At1g20430 Uncharacterized protein in Arabidopsis thaliana

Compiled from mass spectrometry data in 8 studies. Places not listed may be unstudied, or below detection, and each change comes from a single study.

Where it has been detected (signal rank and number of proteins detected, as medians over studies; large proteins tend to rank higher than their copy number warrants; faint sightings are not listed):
- cell suspension culture	rank 2000 of 4800 (1 study)
- cultured cells	rank 2200 of 3500 (3 studies, 1300 to 3100)
- whole plant	rank 4100 of 8500 (2 studies, 4000 to 4200)
- seedling	rank 3200 of 5000 (1 study)

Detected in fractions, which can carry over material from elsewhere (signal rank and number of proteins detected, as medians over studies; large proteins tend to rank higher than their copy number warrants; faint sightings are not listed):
- root, plasma membrane	rank 730 of 4800 (1 study)

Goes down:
- whole seedlings of Arabidopsis thaliana Col-0 grown 3 days in the dark; 24 h white light vs 0 h (etiolated): 1.8-fold (n=3)
- whole seedlings of Arabidopsis thaliana Col-0 grown 3 days in the dark; 72 h white light vs 0 h (etiolated): 1.7-fold (n=3)
- whole seedlings of Arabidopsis thaliana Col-0 grown 3 days in the dark; 96 h white light vs 0 h (etiolated): 2.3-fold (n=3)
- Arabidopsis thaliana Col-0 plants; carbon starvation vs control with carbon: 1.8-fold (n=4)